Canis lupus PPP1CA (Serine/threonine-protein phosphatase)

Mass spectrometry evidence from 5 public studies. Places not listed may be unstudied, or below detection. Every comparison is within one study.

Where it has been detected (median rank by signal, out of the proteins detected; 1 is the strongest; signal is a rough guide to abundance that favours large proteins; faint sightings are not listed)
endothelial colony-forming cells | rank 1600 of 7200 (1 study)

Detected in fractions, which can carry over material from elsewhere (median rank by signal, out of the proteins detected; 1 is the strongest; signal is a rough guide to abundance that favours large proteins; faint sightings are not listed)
MDCK cells, extracellular vesicles | rank 130 of 570 (1 study)
distal colon, mucus | rank 560 of 3600 (1 study)
proximal colon, mucus | rank 530 of 3200 (1 study)
cecum, mucus | rank 510 of 2700 (1 study)
ileum, mucus | rank 590 of 3100 (1 study)
jejunum, mucus | rank 650 of 3500 (1 study)
duodenum, mucus | rank 820 of 3300 (1 study)

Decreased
48 h vs 14 h conditioning [conditioned medium of bone marrow-derived mesenchymal stem cells from a healthy adult dog]: 2.1× (n=3, technical repeats)

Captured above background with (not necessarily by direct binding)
Pals1-APEX2-EGFP with H2O2 (0 min) vs no-peroxide control [streptavidin pull-downs of APEX2 proximity-labelled proteins from MDCK-II cells]: 7.4× (n=3)
Pals1-APEX2-EGFP (0 min) vs NES-APEX2 control [streptavidin pull-downs of APEX2 proximity-labelled proteins from MDCK-II cells]: 2.1× (n=4)